# Aminodeoxyfutalosine nucleosidase (mtnN) in Helicobacter pylori

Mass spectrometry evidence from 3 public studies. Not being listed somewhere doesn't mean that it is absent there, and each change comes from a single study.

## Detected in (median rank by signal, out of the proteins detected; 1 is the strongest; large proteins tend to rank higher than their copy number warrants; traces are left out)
- cultured cells	#610 of 1100 (3 studies, 250 to 1000)

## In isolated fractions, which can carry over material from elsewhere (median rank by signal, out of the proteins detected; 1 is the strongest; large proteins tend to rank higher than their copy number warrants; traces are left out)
- cultured cells, shaving supernatant	#160 of 800 (1 study)

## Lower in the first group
- shaving supernatant of live Helicobacter pylori strain J99 cells | trypsin shaving vs no trypsin, 10 min, unfixed cells | 2.1-fold (n=4)
- shaving supernatant of live Helicobacter pylori strain J99 cells | trypsin shaving vs no trypsin, 20 min, unfixed cells | 2.2-fold (n=4)
- shaving supernatant of live Helicobacter pylori strain J99 cells | trypsin shaving vs no trypsin, 30 min, unfixed cells | 2.4-fold (n=4)
- shaving supernatant of live Helicobacter pylori strain J99 cells | trypsin shaving vs no trypsin, 10 min, PFA-fixed cells | 1.7-fold (n=4)
- shaving supernatant of live Helicobacter pylori strain J99 cells | trypsin shaving vs no trypsin, 30 min, PFA-fixed cells | 2-fold (n=4)